Title: Mus musculus Pign GPI ethanolamine phosphate transferase 1

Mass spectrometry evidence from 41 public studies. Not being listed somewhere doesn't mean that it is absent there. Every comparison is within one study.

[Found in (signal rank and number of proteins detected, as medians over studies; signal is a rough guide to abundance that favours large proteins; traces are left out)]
- fetal liver HSPCs; rank 580 of 3800 (1 study)
- RAW264.7 cells; rank 2500 of 5100 (2 studies, 1900 to 3000)
- brain endothelial cells; rank 2700 of 5500 (1 study)
- somites; rank 3200 of 7500 (1 study)
- N9 microglia; rank 3000 of 6300 (1 study)
- posterior presomitic mesoderm; rank 3200 of 7400 (1 study)
- anterior presomitic mesoderm; rank 3400 of 7500 (1 study)
- NIH-3T3 cells; rank 3300 of 6200 (2 studies, 3200 to 3400)
- lung; rank 3400 of 6000 (2 studies, 830 to 6000)
- GT1-7 cells; rank 2900 of 4200 (1 study)
- bone marrow-derived macrophages; rank 3900 of 7200 (2 studies, 3900 to 4000)
- hepatoma cells; rank 4300 of 8600 (1 study)
- embryonic fibroblasts; rank 4000 of 6500 (2 studies, 2600 to 5300)
- MIN6 cells; rank 4500 of 8300 (1 study)
- colon epithelial cells; rank 4400 of 7700 (1 study)
- Hepa 1-6 cells; rank 4400 of 7800 (1 study)
- LM3 cells; rank 3900 of 5800 (1 study)
- microglia; rank 4400 of 7400 (3 studies, 2800 to 6500)
- fibroblasts; rank 4700 of 7900 (1 study)
- NSC-34 cells; rank 4200 of 6300 (1 study)
- spinal cord stem cell cultures; rank 4700 of 7700 (1 study)
- cortical astrocytes; rank 4400 of 6500 (1 study)
- spinal cord macrophages; rank 5000 of 8400 (1 study)
- B16-F10 cells; rank 4800 of 7400 (1 study)
- bone marrow inflammatory monocytes; rank 4600 of 6700 (1 study)
- C2C12 cells; rank 5000 of 7200 (1 study)
- IMG microglial cells; rank 5400 of 8100 (1 study)
- stomach; rank 5300 of 7700 (1 study)
- primary neurons; rank 6300 of 9200 (1 study)

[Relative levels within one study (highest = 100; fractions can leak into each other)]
- fractions of 4T1 cells: motile vesicles 100, 2800 g pellet 91, blebbisomes 54, large extracellular vesicles 29, down to small extracellular vesicles 6

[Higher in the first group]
- TLR9 ligand added vs none, in wild-type B cells stimulated with anti-IgM and anti-CD40 [splenic CD23+ B cells from mice, purified and stimulated in vitro]: 1.3× (n=4)
- CD3/CD28 activation for 48 h vs non-stimulated, empty vector [primary CD4+ T cells from mice transduced with an empty vector]: 1.6× (n=4)
- hepatocyte Tsc1 knockout with RagA GTP vs wild type [livers of adult female mice after 24 h fasting]: 1.4× (n=4)
- IgE and IL-33 vs untreated [cultured primary mouse mast cells]: quantified only in IgE + IL-33 (n=4)
- IL-4 and IL-33 vs untreated [cultured primary mouse mast cells]: quantified only in IL-4 + IL-33 (n=4)
- Cln3Δex7/8 homozygous vs control, at 3 months of age [acutely isolated (CD11b MACS) microglia from mice]: 1.5× (n=5)
- hypoxia vs normoxia, wild type [murine T cells]: 2.3× (n=4)

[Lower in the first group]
- LPS and IL-4 (24 h) vs naive [CD19+ B cells sorted from lymph nodes of adult C57BL/6 mice]: 1.9× (n=3)
- anti-CD40 (40 h) vs naive [B cells purified from lymph nodes of adult C57BL/6 mice]: quantified only in naive (n=3)
- anti-IgM (40 h) vs naive [B cells purified from lymph nodes of adult C57BL/6 mice]: 2.9× (n=3)
- anti-IgM + anti-CD40 + IL-4 (40 h) vs naive [B cells purified from lymph nodes of adult C57BL/6 mice]: 1.6× (n=3)
- bleomycin vs saline, in Vcan heterozygous mice [lung tissue of mice]: 2.9× (n=3)
- Ndufs4 knockout vs non-targeting control [allograft tumors of mouse melanoma cells grown in C57BL/6 mice]: 1.4× (n=4)
- cycloheximide vs control [mouse NIH/3T3 fibroblasts]: 2.3× (n=4)
- early pachytene vs zygotene spermatocytes [sorted male germ cells from mouse testis]: 1.6× (n=3)

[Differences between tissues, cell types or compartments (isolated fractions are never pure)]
- MoVes vs small EVs [extracellular vesicles from mouse 4T1 breast cancer cells]: 19× higher (n=3)
- MoVes vs large EVs [extracellular vesicles from mouse 4T1 breast cancer cells]: 3× higher (n=3)